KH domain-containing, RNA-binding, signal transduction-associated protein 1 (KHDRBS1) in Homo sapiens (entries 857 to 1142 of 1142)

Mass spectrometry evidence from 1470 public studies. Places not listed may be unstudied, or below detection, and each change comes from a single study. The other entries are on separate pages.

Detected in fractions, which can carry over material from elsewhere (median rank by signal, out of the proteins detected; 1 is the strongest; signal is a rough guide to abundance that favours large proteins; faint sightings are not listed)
  kidney organoids, extracellular matrix — no. 200 of 3500 (1 study)
  HEK293 cells, chromatin — no. 230 of 4500 (1 study)
  KU812 cells, RNA-binding proteome — no. 130 of 1400 (1 study)
  NCCIT cells, membranes — no. 210 of 3400 (1 study)
  KG-1a cells, SMA-resistant membranes — no. 190 of 2700 (1 study)
  HEK293 cells, nucleus — no. 130 of 1200 (1 study)
  NGP cells, plasma membrane — no. 280 of 5500 (1 study)
  breast cancer bone metastatic cells, Dact1 condensates — no. 130 of 1100 (1 study)
  retina, extracellular vesicles — no. 140 of 1300 (1 study)
  MDS-L cells, nucleus — no. 210 of 2400 (1 study)
  MCF7 cells, extracellular vesicles — no. 240 of 2600 (1 study)
  HL-60 cells, nucleus — no. 200 of 1900 (1 study)
  cerebral cortex, sarkosyl-insoluble fraction — no. 210 of 1800 (1 study)
  K562 cells, NP-40-soluble fraction — no. 370 of 5400 (1 study)
  BLaER1 cells, chromatin — no. 360 of 4800 (1 study)
  HEK293 cells, Sarkosyl-soluble fraction — no. 310 of 3300 (1 study)
  SK-N-AS cells, plasma membrane — no. 350 of 4400 (1 study)
  frontal cortex, sarkosyl-insoluble fraction — no. 250 of 2100 (1 study)
  NLF cells, plasma membrane — no. 360 of 4300 (1 study)
  HCT116 cells, nucleoli — no. 170 of 970 (1 study)
  iPSC-derived motor neurons, synaptosomes — no. 320 of 3300 (1 study)
  OVCAR-8 cells, cell surface — no. 200 of 1300 (1 study)
  SH-SY5Y cells, cell surface — no. 270 of 2300 (1 study)
  AC16 cells, extracellular vesicles — no. 260 of 2000 (1 study)
  IMR-90 cells, soluble fraction — no. 500 of 7100 (1 study)
  SH-SY5Y cells, extracellular neuromelanin-like granules — no. 260 of 1900 (1 study)
  Jurkat cells, extracellular vesicles — no. 340 of 3100 (2 studies, 250 to 430)
  NCI-H358 cells in decellularized lung scaffold, extracellular matrix extract (Homo sapiens with Rattus norvegicus) — no. 340 of 3000 (1 study)
  glioblastoma cells, mitochondria-associated membranes — no. 570 of 7500 (1 study)
  HCT116 cells, nucleus — no. 370 of 3100 (4 studies, 140 to 780)
  mammary epithelial cells, ribosomes — no. 200 of 880 (1 study)
  MIHA cells, extracellular vesicles — no. 280 of 1800 (1 study)
  HCT116 cells, membranes — no. 370 of 3100 (2 studies, 350 to 400)
  fetal cortex cerebroids, cellular CHAPS-soluble fraction — no. 360 of 2700 (1 study)
  cerebral cortex, microvessels — no. 540 of 6100 (1 study)
  HCT116 cells, mitochondria — no. 360 of 2700 (1 study)
  16HBE14o- cells, microvesicles — no. 430 of 3800 (1 study)
  pancreatic cancer stem cells, culture medium — no. 260 of 1400 (1 study)
  brain, sarkosyl-insoluble fraction — no. 350 of 2500 (1 study)
  NB-EBC1 cells, plasma membrane — no. 500 of 5000 (1 study)
  HEK293F cells, sucrose cushion pellet — no. 330 of 2000 (1 study)
  HCT116 cells, cytoplasm — no. 420 of 3200 (1 study)
  pancreatic cancer cells, culture medium — no. 270 of 1300 (1 study)
  pancreatic cancer cell lines, nucleus — no. 400 of 2800 (1 study)
  1411H cells, culture medium — no. 240 of 990 (1 study)
  SiHa cells, cytoplasm — no. 370 of 2200 (1 study)
  IMR-90 cells, insoluble fraction — no. 700 of 7300 (1 study)
  PC-3 cells, membranes — no. 560 of 4600 (1 study)
  tumoroids, culture medium — no. 230 of 760 (1 study)
  fetal cortex cerebroids, insoluble extracellular matrix fraction — no. 410 of 2500 (1 study)
  NBL-S cells, plasma membrane — no. 580 of 4800 (1 study)
  iPSC-derived cardiac fibroblast matrix, decellularized extracellular matrix — no. 640 of 5700 (1 study)
  HAP1 cells, mitochondria — no. 450 of 2700 (1 study)
  PNT2 cells, membranes — no. 470 of 3000 (1 study)
  MHCCLM3 cells, extracellular vesicles — no. 330 of 1500 (1 study)
  engineered vascular tissue, soluble extract — no. 780 of 8100 (1 study)
  MHCC97L cells, extracellular vesicles — no. 330 of 1500 (1 study)
  Huh7 cells, nucleus — no. 580 of 4200 (1 study)
  SK-N-BE(2)-C cells, plasma membrane — no. 640 of 4900 (1 study)
  U2OS cells, microtubule-enriched residue — no. 490 of 2800 (1 study)
  HS-5 cells, culture medium — no. 410 of 1900 (1 study)
  HEK293T cells, extracellular vesicles — no. 430 of 2100 (2 studies, 420 to 440)
  RS4;11 cells, cell surface — no. 460 of 2400 (1 study)
  HCC4018 cells, culture medium — no. 360 of 1500 (1 study)
  colorectal cancer cell lines, culture medium — no. 610 of 4100 (1 study)
  MIA PaCa-2 cells, membranes — no. 460 of 2300 (1 study)
  RPMI 8226 cells, cell surface — no. 490 of 2600 (2 studies, 420 to 560)
  pancreatic cancer cell lines, culture medium — no. 620 of 4100 (1 study)
  NCI-H2081 cells, culture medium — no. 370 of 1400 (1 study)
  MIA PaCa-2 cells, culture medium — no. 500 of 2600 (2 studies, 360 to 640)
  MEG-01 cells, secretome — no. 480 of 2300 (1 study)
  C-33 A cells, cytoplasm — no. 470 of 2300 (1 study)
  K562 cells, lysosomes — no. 610 of 3700 (1 study)
  SH-SY5Y cells, plasma membrane — no. 690 of 4600 (1 study)
  SK-BR-3 cells, membranes — no. 500 of 2500 (1 study)
  AMO-1 cells, cell surface — no. 520 of 2600 (3 studies, 260 to 630)
  HEK293 cells, mitochondria — no. 860 of 6900 (3 studies, 680 to 900)
  iPSC-derived cortical neurons, insoluble fraction — no. 590 of 3200 (1 study)
  HEK293 cells, soluble fraction — no. 710 of 4300 (1 study)
  lung cancer cell lines, culture medium — no. 740 of 4100 (1 study)
  HEK293F cells, microsomes — no. 690 of 3500 (1 study)
  HEK293 cells, culture medium — no. 590 of 2500 (1 study)
  Expi293F cells, extracellular vesicles — no. 630 of 2900 (1 study)
  PANC-1 cells, culture medium — no. 640 of 2800 (1 study)
  SUP-B15 cells, cell surface — no. 590 of 2300 (1 study)
  retina, RIPA buffer extract — no. 820 of 4600 (1 study)
  HEK293F cells, cytoplasm — no. 930 of 5700 (1 study)
  RPE1 cells, chromatin — no. 830 of 4600 (1 study)
  umbilical vein endothelial cells, mitochondria — no. 670 of 2900 (1 study)
  HEK293 cells, polysome fractions 11-20 — no. 590 of 2300 (1 study)
  Man-13 embryonic stem cells, culture medium — no. 600 of 2300 (1 study)
  HEK293T cells, microsomes — no. 1000 of 6400 (1 study)
  3D bone model, culture medium — no. 610 of 2300 (1 study)
  angular gyrus, sarkosyl-insoluble fraction — no. 1100 of 7500 (1 study)
  NCI-H358 tumoroids, extracellular matrix extract — no. 650 of 2500 (1 study)
  liver, low-speed pellet — no. 790 of 3600 (1 study)
  glioblastoma cells, culture medium — no. 640 of 2400 (1 study)
  H1299 cells, nuclear inclusions — no. 760 of 3300 (1 study)
  16HBE14o- cells, microvesicles (Homo sapiens with Mycobacteroides abscessus) — no. 920 of 4500 (1 study)
  SEM cells, cell surface — no. 680 of 2400 (1 study)
  fibroblasts, mitochondria — no. 690 of 2300 (1 study)
  umbilical vein endothelial cells, mitochondria (Homo sapiens with Acinetobacter baumannii) — no. 720 of 2600 (1 study)
  Kelly cells, plasma membrane — no. 860 of 3400 (1 study)
  MM.1S cells, cell surface — no. 800 of 2900 (1 study)
  pancreatic ductal adenocarcinoma cells, secretome — no. 830 of 3100 (1 study)
  K562 cells, lysosomal insoluble fraction — no. 900 of 3600 (1 study)
  KM12L4a cells, culture medium — no. 800 of 2700 (1 study)
  neuroblastoma xenograft, plasma membrane — no. 1000 of 4300 (1 study)
  U2OS cells, mitochondria-enriched membranes — no. 950 of 3900 (1 study)
  HUVEC, culture medium — no. 860 of 3100 (1 study)
  brain microvascular endothelial cells, extracellular vesicles — no. 830 of 2900 (1 study)
  retina, lysis buffer extract — no. 1000 of 4400 (1 study)
  cancer-associated fibroblasts, culture medium — no. 1000 of 4100 (1 study)
  vascular smooth muscle cells, extracellular vesicles — no. 980 of 3900 (1 study)
  pancreatic cancer cell lines, cell surface — no. 960 of 3600 (1 study)
  HBEC34-KT cells, culture medium — no. 1200 of 5000 (1 study)
  LNCaP cells, extracellular vesicles — no. 1000 of 3800 (1 study)
  LS1034 cells, culture medium — no. 1200 of 5700 (1 study)
  colorectal cancer organoids, culture medium — no. 1000 of 3700 (1 study)
  SW480 cells, culture medium — no. 1300 of 5100 (1 study)
  MDA-MB-231 cells, cytosol — no. 1200 of 4200 (1 study)
  foreskin fibroblasts, cytoplasm — no. 1600 of 5900 (1 study)
  A549 cells, late endosomes (Homo sapiens with Influenza A virus) — no. 1800 of 7200 (1 study)
  A549 cells, early endosomes (Homo sapiens with Influenza A virus) — no. 1900 of 7400 (1 study)
  fibroblasts, organelles — no. 1900 of 6700 (1 study)

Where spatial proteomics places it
  nucleus — U2OS cells, NCI-H1568 cells, NCI-H1975 cells, NCI-H2009 cells, NCI-H727 cells, liver, HEK293 cells, SGBS adipocytes, SGBS preadipocytes, THP-1 cells, iNeurons, HCT116 cells, CFBE41o- cells

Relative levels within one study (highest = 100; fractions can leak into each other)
  haematopoietic and lymphoid cancer cell lines 100, bone cancer cell lines 89, urinary tract cancer cells 87, endometrium cancer cell lines 72, down to pleura cancer cell lines 44
  SQ20B cells 100, JSQ-3 cells 92, SCC61 cells 29
  embryoid bodies 100, induced pluripotent stem cells 70, foreskin fibroblasts 53
  SUP-B15 cells cell surface 100, SEM cells cell surface 81, TOM-1 cells cell surface 70, BV-173 cells cell surface 67, down to EBV B lymphoblastoid cells cell surface 37
  UT-7 cells 100, HEL92.1.7 cells 99, RS4;11 cells 97, KG-1a cells 87, down to ML-2 cells 34
  RPMI-7951 cells 100, A375 cells 84, SK-MEL-1 cells 60, G-361 cells 59, down to SH-4 cells 47
  MIA PaCa-2 cells 100, AsPC-1 cells 80, Hs 766T cells 53, PL45 cells 33
  embryonic stem cells 100, 2102Ep cells 74, foreskin fibroblasts 50
  PNT2 cells membranes 100, SK-BR-3 cells membranes 87, Caco-2 cells membranes 23
  stromal vascular fraction 100, white adipose tissue 54, adipocytes 38
  MIA PaCa-2 cells 100, HPAC cells 57, Panc 10.05 cells 43, SW1990 cells 42, down to PANC-1 cells 34
  NCI-H23 cells culture medium 100, NCI-H1437 cells culture medium 49, NCI-H1975 cells culture medium 39
  PANC-1 cells 100, PANC-1 and stellate cell co-culture 77, pancreatic stellate cells 20
  PANC-1 cells 100, PANC-1 and stellate cell co-culture 84, pancreatic stellate cells 27
  fractions of neural stem cells: nucleus 100, whole 23, cytosol 15
  fractions of HEK293T cells: whole 100, microsomes 60, SEC61b-positive ER membrane vesicles 38
  fractions of MDA-MB-231 cells: small extracellular vesicles 100, blebbisomes 39, large extracellular vesicles 27, motile vesicles 14

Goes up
  primary human brain astrocytes cultured from healthy cortical tissue | SARS-CoV-2 infection vs mock | 1.5-fold (n=3)
  primary human brain astrocytes cultured from healthy cortical tissue | HIV-1 and SARS-CoV-2 co-infection vs mock | 1.7-fold (n=3)
  surgically resected breast tissue from patients with triple-negative breast cancer | triple-negative breast tumor vs matched adjacent non-tumor tissue | 1.8-fold (n=9)
  human cerebral organoids derived from stem cells | day 43 vs day 0 of differentiation | 1.4-fold (n=4)
  colorectal cancer patient-derived organoid cells expanded in culture | interferon gamma (600 ng/ml, 48 h) vs DMSO vehicle control | 1.5-fold (n=3)
  10-week cortical organoids differentiated from human induced pluripotent stem cells vs human induced pluripotent stem cells (UCLiOO017-A-1 line) | cortical organoids (IDMA medium) vs undifferentiated iPSCs | 1.8-fold (n=3)
  embryoid bodies differentiated from human hi12 iPSCs vs human hi12 induced pluripotent stem cells | embryoid bodies vs iPSCs | 1.4-fold (n=3)
  esophageal epithelial biopsies from adults | eosinophilic esophagitis vs healthy control | 1.7-fold (n=10)
  frontal cortex tissue homogenates from human donors | cerebral amyloid angiopathy vs non-demented controls (Braak 0-3) | 1.6-fold (n=5)
  culture medium of human HaCaT keratinocytes | V8 protease (24 h) vs vehicle control | 1.9-fold (n=5)
  mitochondria isolated from human HEK293 cells | YME1L siRNA vs control siRNA, in wild type | 1.6-fold (n=3)
  hepatic progenitor cells (day 9 of differentiation) derived from human embryonic stem cells | HNF4A DNA-binding domain deletion vs wild type, at day 9 | 1.7-fold (n=4)
  human HL-60 cells | ATRA (10 µM, 72 h) vs no ATRA, wild type | 1.5-fold (n=2)
  secretome (conditioned medium) of human Huh-7 cells | 5 uM alpha-amanitin (24 h) vs DMSO control | 1.4-fold (n=2)
  human induced pluripotent stem cells 201B7 vs human dermal fibroblasts HDF1388 in culture | iPSC 201B7 vs parental dermal fibroblasts | 2.3-fold (n=3)
  small extracellular vesicles from the supernatant of human iPSC-derived astrocytes | JC polyomavirus infection (day 14) vs mock infection | 3.5-fold (n=4)
  small extracellular vesicles from the supernatant of human iPSC-derived astrocytes | JC polyomavirus infection (day 21) vs mock infection | 12-fold (n=4)
  small extracellular vesicles from the supernatant of human iPSC-derived astrocytes | JC polyomavirus infection (day 28) vs mock infection | 21-fold (n=4)
  human Ff-I01 iPSCs differentiated into hepatocyte-like cells in 2D culture | day 7 of differentiation vs day 0 iPSCs | 1.7-fold (n=3)
  human Ff-I01 iPSCs differentiated into hepatocyte-like cells in 2D culture | day 9 of differentiation vs day 0 iPSCs | 1.4-fold (n=3)
  human Ff-I01 iPSCs differentiated into hepatocyte-like cells in 2D culture | day 11 of differentiation vs day 0 iPSCs | 1.4-fold (n=3)
  human Jurkat T cells | activation for 6 h vs unstimulated | 1.7-fold (n=3)
  formalin-fixed paraffin-embedded kidney transplant biopsies from patients | polyomavirus BK nephropathy vs stable graft function control | quantified only in BK nephropathy (n=5, technical repeats)
  liver tissue from patients with hepatocellular carcinoma | hepatocellular carcinoma tumor vs adjacent non-tumor tissue | 1.6-fold (n=124)
  formalin-fixed paraffin-embedded liver tissue from patients with hepatocellular carcinoma | lymphocyte-rich hepatocellular carcinoma vs adjacent normal tissue | 3.5-fold (n=13)
  early-stage non-small cell lung cancer tumours | large cell neuroendocrine carcinoma vs adenocarcinoma | 1.3-fold (n=10)
  mitochondria isolated from COX4I1-knockout human MOLM-13 leukemia cells | wild-type COX4I1 cDNA vs empty vector | 1.4-fold (n=3)
  formalin-fixed paraffin-embedded pancreas tissue from people | pancreatoblastoma vs normal | 2.2-fold (n=9)
  formalin-fixed paraffin-embedded pancreas tissue from people | pancreatoblastoma vs acinar cell carcinoma | 1.7-fold (n=10)
  formalin-fixed paraffin-embedded soft tissue sarcoma tumours from patients | synovial sarcoma vs undifferentiated pleomorphic sarcoma | 2.2-fold (n=8)
  human pluripotent stem cells differentiating into cerebral organoids | 8 days vs 0 min of differentiation | 1.4-fold (n=4)
  patient-derived SU-DIPGXIII diffuse midline glioma cells | FB23-2 (8 µM, 24 h) vs DMSO | 1.6-fold (n=3)
  human SW620 colorectal cancer cells | oxaliplatin vs untreated, both with OGT knockdown | 2.3-fold (n=3)
  formalin-fixed paraffin-embedded testis biopsies from men with azoospermia | Sertoli cell only syndrome vs obstructive azoospermia with normal spermatogenesis | 14-fold (n=9)
  culture supernatant of human THP-1 cells | TNF plus cycloheximide (24 h) vs before treatment | 1.7-fold (n=4)
  culture supernatant of human U937 cells | TNF plus Smac mimetic plus IDN-6556 (7 h) vs untreated | 2.1-fold (n=4)

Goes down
  human 22Rv1 prostate cancer cells | PeS-9 (4 µM, 48 h) vs DMSO vehicle | 1.6-fold (n=3)
  human bone marrow-derived mesenchymal stromal cells expanded in culture | adipogenic differentiation (14 days) vs undifferentiated | 1.9-fold (n=5)
  chronically stimulated human primary CD8+ T cells expanded in culture | TWS119 (7 µmol/L) vs DMSO | 1.7-fold (n=3)
  human neocortex-derived neuroepithelial stem cell cultures | 60 days of differentiation vs undifferentiated stem cells | 1.6-fold (n=3)
  human neocortex-derived neuroepithelial stem cell cultures | 120 days of differentiation vs undifferentiated stem cells | 1.9-fold (n=2)
  human HCT116 colorectal cancer cells | CSC-enriched spheroids in serum-free 3D culture vs adherent parental cells in serum-containing medium | 2.1-fold (n=3)
  urea-soluble insoluble fraction of human HEK293 cells transfected with huntingtin exon 1 constructs | Httex1 72Q vs Httex1 16Q | 1.8-fold (n=3)
  human HEK293T cells | POMGNT1 knockout vs wild type | 5.4-fold (n=5)
  CD34-positive hematopoietic stem cells from mobilized peripheral blood of healthy donors, expanded in vitro | 14 days on 2D polystyrene vs day 0 | 2.2-fold (n=4)
  human induced pluripotent stem cells undergoing hepatogenic differentiation | day 12 of hepatogenic differentiation vs day 0 undifferentiated | 1.7-fold (n=4)
  human induced pluripotent stem cells undergoing hepatogenic differentiation | day 12 of HC3X differentiation vs day 0 undifferentiated | 2.5-fold (n=4)
  human induced pluripotent stem cells undergoing hepatogenic differentiation | day 20 of HC3X differentiation vs day 0 undifferentiated | 2.8-fold (n=4)
  human hTERT RPE-1 retinal pigment epithelial cells | ionizing radiation-induced senescence vs proliferating cells | 1.7-fold (n=4)
  human Huh7 hepatoma cells | SARS-CoV infection (48 h) vs mock | 1.4-fold (n=3)
  proliferative early-passage human IMR90 lung fibroblasts | Inflachromene (5 days) vs untreated | 1.6-fold (n=3)
  H9 human embryonic stem cells differentiating into induced neurons by NGN2 induction | day 1 vs day 0 of neuronal differentiation | 2.1-fold (n=2)
  H9 human embryonic stem cells differentiating into induced neurons by NGN2 induction | day 2 vs day 0 of neuronal differentiation | 2.1-fold (n=2)
  H9 human embryonic stem cells differentiating into induced neurons by NGN2 induction | day 4 vs day 0 of neuronal differentiation | 1.9-fold (n=2)
  H9 human embryonic stem cells differentiating into induced neurons by NGN2 induction | day 6 vs day 0 of neuronal differentiation | 1.9-fold (n=2); this study has 3 more such comparisons
  human iPSC-derived NGN2-induced glial-free excitatory neurons (igNeurons) differentiated from iPSCs | day 40 neurons vs undifferentiated iPSCs | 2.4-fold (n=3)
  human Ff-I01 iPSCs differentiated into hepatocyte-like cells in 2D culture | day 21 of differentiation vs day 0 iPSCs | 1.4-fold (n=3)
  lysosomes isolated by Lyso-IP from human K562 CRISPRi cells (total lysosomal extract) | MYLIP knockdown vs non-targeting control | 1.7-fold (n=3)
  lysosomes isolated by Lyso-IP from human K562 CRISPRi cells (total lysosomal extract) | ATP6V1E1 knockdown vs non-targeting control | 2.7-fold (n=3)
  membrane proteins from human lung adenocarcinoma cell lines | CL1-5 cell line vs CL1-0 cell line | quantified only in CL1-0 (n=3)
  airway cells laser-microdissected from human lung tissue sections | fibrotic uninvolved airways vs non-fibrotic control airways | 2.1-fold (n=6)
  airway cells laser-microdissected from human lung tissue sections | fibrotic honeycomb airways vs non-fibrotic control airways | 2.9-fold (n=6)
  human MDA-MB-231 breast cancer cells | palbociclib (7 days) vs DMSO, in serum-containing medium | 1.6-fold (n=2)
  human MDA-MB-231 breast cancer cells | palbociclib (7 days) vs DMSO, serum-free medium for the last 24 h | 1.5-fold (n=3)
  human MDA-MB-435 cells | CPYPP (10 µM, 24 h) vs untreated | 1.6-fold (n=2)
  human OV231 ovarian cancer cells | wheldone (1 µM, 24 h) vs DMSO | 1.6-fold (n=3)
  pancreatic cells differentiated in vitro from human embryonic stem cell line HUES8 | day 59 duct-like organoids vs day 13 pancreatic progenitors | 1.4-fold (n=3)
  human ReNcell neural stem cells differentiated into neurons | day 18 vs day 0 of neuronal induction, 3D culture | 1.6-fold (n=2)
  human RPE1 cells arrested in G1 with palbociclib | palbociclib alone (enlarged) vs palbociclib plus Torin1 for 6 days | 1.3-fold (n=3)
  DNA-cross-linked proteins purified (PxP) from human RPE1 cells | 6 h recovery vs no recovery after 1.75 mM formaldehyde, wild type | 2.9-fold (n=3)
  full-thickness skin biopsies from leg wounds of healthy older adults | 2 days after wounding vs 1 day after wounding | 1.7-fold (n=14)
  sonicate fluid from arthroplasty components removed at revision surgery from people | periprosthetic joint infection vs non-infectious arthroplasty failure | 1.7-fold (n=24)
  XRNAX interphase extracts from KSHV-infected human TREx-BCBL1-RTA cells | lytic reactivation vs latent, both UV-crosslinked | 2.4-fold (n=2)
  human U2OS cells | EL133 vs DMSO | 1.8-fold (n=4)
  human U2OS cells | EL133 vs Bardoxolone | 1.6-fold (n=4)
  tissue-engineered human veins | reconditioning with whole blood vs decellularized | 1.3-fold (n=15)
  human WERI-RB1 retinoblastoma cells | etoposide-resistant WERI-ETOR vs parental WERI-RB1 | 1.8-fold (n=5)
  human WI-38 fibroblast cells | aging vs control | 1.9-fold

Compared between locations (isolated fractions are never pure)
  Homo sapiens | embryonal carcinoma cells vs foreskin fibroblasts | 1.6-fold higher (n=3)
  Homo sapiens | primary adipocytes vs stromal vascular fraction | 2.6-fold lower (n=7)
  extracellular vesicles isolated by density gradient from postmortem brain tissue of individuals with Alzheimer's disease | density fraction 4 (endo-lysosomal-enriched EVs) vs fraction 1 (plasma membrane-enriched EVs) | 4.9-fold lower (n=8)
  Homo sapiens culture medium | CAF secretome vs colorectal cancer cell secretome | 1.6-fold lower (n=9)
  Homo sapiens CD4+ T cells | nucleus vs cytosol, resting cells | 5.6-fold higher (n=3)
  Homo sapiens cultured cells | nucleus vs cytoplasm in mock-infected cells | 12-fold higher (n=4)
  Homo sapiens | embryonic stem cells vs foreskin fibroblasts | 2-fold higher (n=3)
  laser-capture microdissected formalin-fixed lung tissue from humans | epithelium overlying fibroblastic foci vs IPF alveoli | 1.7-fold higher (n=11)
  Homo sapiens | foreskin fibroblasts vs HS980 embryonic stem cells | 1.5-fold lower (n=3)
  Homo sapiens foreskin fibroblasts | nuclear vs cytoplasmic fraction, mock-infected | 14-fold higher (n=3)
  Homo sapiens HEK293F cells | nuclear fraction vs cytoplasmic fraction | 20-fold higher (n=4)
  human HEK293T cells expressing cleavable epitope-tagged SEC61b | microsomes vs cell lysate | 1.7-fold lower (n=3)
  Homo sapiens iPSC-derived cortical neurons | neurites vs somata, wild-type ZNF804A | 2.3-fold lower (n=5)
  extracellular vesicles from conditioned medium of human Jurkat cells | 30,000 g pellet vs 10,000 g pellet | 3-fold lower (n=3)
  extracellular vesicles from conditioned medium of human Jurkat cells | 100,000 g pellet vs 10,000 g pellet | 2.7-fold lower (n=3)
  sorted cells of the IDH1-mutant astrocytoma-derived line LGG275 after growth factor withdrawal | CD44-negative GLAST-negative oligodendrocyte-like cells vs CD44-positive GLAST-positive astrocyte-like cells | 1.7-fold higher (n=3)
  Homo sapiens | liver sinusoidal endothelial cells vs hepatocytes | 2.1-fold higher (n=3)
  Homo sapiens | low-density vs normal-density neutrophils, both after surgery | 2.5-fold higher (n=4)
  extracellular vesicles from human MDA-MB-231 breast cancer cells | MoVes vs small EVs | 6.7-fold lower (n=3)
  human neural stem cells | nucleus vs whole cell input | 4.3-fold higher (n=4)
  human neural stem cells | nucleus vs cytosol | 6.7-fold higher (n=4)
  Homo sapiens | PC3 vs 22RV1 cells, both vehicle controls in full medium | 2.5-fold lower (n=2)
  human SW480 colorectal cancer cells | small extracellular vesicles vs cell lysate | quantified only in SW480 lysate (n=3)
  human SW480 colorectal cancer cells | small membrane-bound remnants vs cell lysate | 9.8-fold lower (n=3)
  human SW620 colorectal cancer cells | small membrane-bound remnants vs cell lysate | 17-fold lower (n=3)
  Homo sapiens | type 2 vs type 1 fibres, before training | 1.8-fold higher (n=5)
  Homo sapiens | whole adipose tissue vs stromal vascular fraction | 1.7-fold lower (n=7)

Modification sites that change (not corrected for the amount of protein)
  K169 acetylation (Q07666): human HAP1 cells | HDAC3 knockout with catalytically inactive HDAC3 vs wild type | 1.4-fold higher (n=3)
  K175 acetylation (Q07666): human HAP1 cells | HDAC3 knockout with catalytically inactive HDAC3 vs wild type | 1.7-fold higher (n=3)
  S18 phosphorylation (Q07666): human RPE1 epithelial cells | DYRK1B-SFB overexpression (doxycycline, 36 h) vs DYRK1B control line | 1.6-fold higher (n=2)
  S18 phosphorylation (Q07666): human SW-480 colorectal adenocarcinoma cells | LB-100 (4 µM, 12 h) vs untreated | 3.3-fold higher (n=4)
  S20 phosphorylation (Q07666): human 59M ovarian cancer cells | CT45 siRNA vs control siRNA, untreated | 2.5-fold lower (n=4)
  S20 phosphorylation (Q07666): human 59M ovarian cancer cells | CT45 siRNA vs control siRNA, carboplatin | 1.7-fold lower (n=4)
  S20 phosphorylation (Q07666): human BT-474 cells | 10% serum (10 min) vs untreated | 3.3-fold higher (n=4)
  S20 phosphorylation (Q07666): human cardiac myocytes (HCM) in culture | 10% serum (10 min) vs untreated | 2.8-fold higher (n=4)
  S20 phosphorylation (Q07666): human primary CD8+ T cells | prostaglandin E2 vs untreated | 8.9-fold higher (n=5)
  S20 phosphorylation (Q07666): human coronary artery endothelial cells in culture | VEGFA (15 min) vs untreated | 4.1-fold higher (n=4)
  S20 phosphorylation (Q07666): human HaCaT cells | 10% serum (10 min) vs untreated | 2.7-fold higher (n=4)
  S20 phosphorylation (Q07666): human MCF-7 breast cancer cells | FGF4 (1 h) vs untreated | 5.1-fold higher (n=3)
  S20 phosphorylation (Q07666): human OVCAR5 ovarian cancer cells | cisplatin for 24 h vs untreated, V5 control cells | 1.7-fold higher (n=4)
  S20 phosphorylation (Q07666): human retinal pigment epithelial cells | okadaic acid vs untreated | 1.9-fold higher (n=3)
  S20 phosphorylation (Q07666): human RPE1 epithelial cells | DYRK1B-SFB overexpression (doxycycline, 36 h) vs DYRK1B control line | 1.6-fold higher (n=2)
  S20 phosphorylation (Q07666): human skin-derived mast cells cultured from skin | SCF (8 min) vs untreated | 6.8-fold higher (n=3)
  S20 phosphorylation (Q07666): human skin-derived mast cells cultured from skin | SCF (30 min) vs untreated | 6-fold higher (n=3)
  S20 phosphorylation (Q07666): human skin-derived mast cells cultured from foreskin tissue | SCF (8 min) vs untreated | 6.8-fold higher (n=3)
  S20 phosphorylation (Q07666): human skin-derived mast cells cultured from foreskin tissue | SCF (30 min) vs untreated | 6-fold higher (n=3)
  S20 phosphorylation (Q07666): human pluripotent stem cells differentiating into cerebral organoids | 1 day vs 0 min of differentiation | 1.5-fold higher (n=4)
  S20 phosphorylation (Q07666): human pluripotent stem cells differentiating into cerebral organoids | 4 days vs 0 min of differentiation | 2.6-fold higher (n=4)
  S20 phosphorylation (Q07666): human pluripotent stem cells differentiating into cerebral organoids | 8 days vs 0 min of differentiation | 2.9-fold higher (n=4)
  S20 phosphorylation (Q07666): human SU-DHL-4 cells | additional 10% serum (10 min) vs untreated | 1.5-fold higher (n=4)
  S20 phosphorylation (Q07666): human SW-480 colorectal adenocarcinoma cells | LB-100 (4 µM, 12 h) vs untreated | 2-fold higher (n=4)
  S24 phosphorylation (Q07666): human pluripotent stem cells differentiating into cerebral organoids | 4 days vs 0 min of differentiation | 2.6-fold higher (n=4)
  S24 phosphorylation (Q07666): human pluripotent stem cells differentiating into cerebral organoids | 8 days vs 0 min of differentiation | 3.1-fold higher (n=4)
  S35 phosphorylation (Q07666): human retinal pigment epithelial cells | okadaic acid vs untreated | 1.5-fold higher (n=3)
  S58 phosphorylation (Q07666): differentiated human SGBS adipocytes at day 12 | 2 µM rosiglitazone vs solvent control | 1.6-fold higher (n=4)
  S58 phosphorylation (Q07666): human pluripotent stem cells differentiating into cerebral organoids | 4 days vs 0 min of differentiation | 1.7-fold higher (n=4)
  S58 phosphorylation (Q07666): human pluripotent stem cells differentiating into cerebral organoids | 8 days vs 0 min of differentiation | 1.8-fold higher (n=4)
  S58 phosphorylation (Q07666): CMAS knockout THP-1 macrophages stimulated with LPS | lipid-tethered Siglec-9 glycopolypeptide vs vehicle, both with LPS for 5 min | 1.4-fold lower (n=3)
  T317 phosphorylation (Q07666): human BL-2 Burkitt lymphoma cells | 30 min anti-IgM stimulation vs unstimulated, both with DMSO solvent | 1.9-fold lower (n=2)
  T33 phosphorylation (Q07666): human PANC-1 pancreatic carcinoma cells | vvDD-IL2 vaccinia virus infection vs mock | 1.6-fold higher (n=4)
  T61 phosphorylation (Q07666): human cardiac myocytes (HCM) in culture | 10% serum (10 min) vs untreated | 41-fold lower (n=4)
  T61 phosphorylation (Q07666): human MIA PaCa-2 cells | 10% serum (10 min) vs untreated | 150-fold higher (n=4)
  T61 phosphorylation (Q07666): differentiated human SGBS adipocytes at day 12 | 2 µM rosiglitazone vs solvent control | 1.9-fold higher (n=4)
  T84 phosphorylation (Q07666): human ML-1 cells | 10% serum (10 min) vs untreated | 14-fold higher (n=4)
  Y440 tyrosine phosphorylation (Q07666): human DOHH2 B-cell lymphoma cells | CSK inhibitor (120 min) vs DMSO | 2.7-fold lower (n=3)